# Sus scrofa Aspartyl-tRNA synthetase 2, mitochondrial (DARS2)

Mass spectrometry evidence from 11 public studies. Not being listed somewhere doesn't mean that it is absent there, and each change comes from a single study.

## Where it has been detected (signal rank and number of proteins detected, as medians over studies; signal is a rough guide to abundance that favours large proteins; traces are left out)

  kidney; #1400 of 3300 (1 study)
  anterior pituitary cells; #2000 of 6400 (1 study)
  pancreas; #2200 of 6500 (2 studies, 1900 to 2400)
  jejunum; #1700 of 3500 (1 study)
  IPEC-J2 cells (Sus scrofa with Salmonella enterica); #1300 of 2100 (1 study)
  left ventricle; #2100 of 5000 (1 study)
  distal colon; #1700 of 3200 (1 study)
  left atrium; #2200 of 5200 (1 study)
  right ventricle; #2200 of 5000 (1 study)
  duodenum; #1800 of 3500 (1 study)
  pituitary gland; #2500 of 6400 (1 study)
  right atrium; #2300 of 5200 (1 study)
  liver; #2500 of 5600 (1 study)
  stomach pylorus; #2000 of 3000 (1 study)
  ileum; #2100 of 3300 (1 study)
  pancreatic ductal organoids; #4600 of 8300 (1 study)
  lung; #4200 of 6100 (1 study)